Title: Equus caballus CARS2 (cysteinyl-tRNA synthetase 2, mitochondrial (putative)) [ENSECAP00000022829]

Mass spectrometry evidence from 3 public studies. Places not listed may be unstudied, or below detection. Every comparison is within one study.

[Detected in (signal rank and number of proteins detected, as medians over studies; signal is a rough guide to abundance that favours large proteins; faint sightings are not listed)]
• left atrium: #1300 of 3100 (3 studies, 1300 to 2500)
• left ventricle: #1600 of 3600 (2 studies, 960 to 2300)
• right atrium: #2000 of 3900 (2 studies, 1200 to 2800)
• right ventricle: #2500 of 4600 (1 study)